== PA0838, Glutathione peroxidase in Pseudomonas aeruginosa ==

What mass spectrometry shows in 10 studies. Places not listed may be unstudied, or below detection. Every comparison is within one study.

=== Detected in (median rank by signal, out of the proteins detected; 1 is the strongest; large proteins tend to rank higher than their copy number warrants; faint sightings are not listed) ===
- cultured cells: rank 1300 of 2800 (9 studies, middle half 600 to 1500)
- cultured cells (Pseudomonas aeruginosa with Pseudomonas phage phiKZ): rank 2300 of 3300 (1 study)

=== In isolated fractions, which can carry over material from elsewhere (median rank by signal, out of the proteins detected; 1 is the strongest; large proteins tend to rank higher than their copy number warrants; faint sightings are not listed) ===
- cultured cells, soluble fraction: rank 500 of 2200 (1 study)

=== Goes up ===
- hydrogen peroxide (2 h) vs untreated 2 h control, in Pseudomonas aeruginosa clinical isolate LESB58 grown in cation-adjusted Mueller-Hinton broth: 2.1x (n=4)
- 10 µM D3 vs DMSO, in Pseudomonas aeruginosa PAO1 cells: 1.6x (n=4)

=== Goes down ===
- carbenicillin (4 h) vs untreated 4 h control, in Pseudomonas aeruginosa clinical isolate LESB58 grown in cation-adjusted Mueller-Hinton broth: 1.8x (n=4)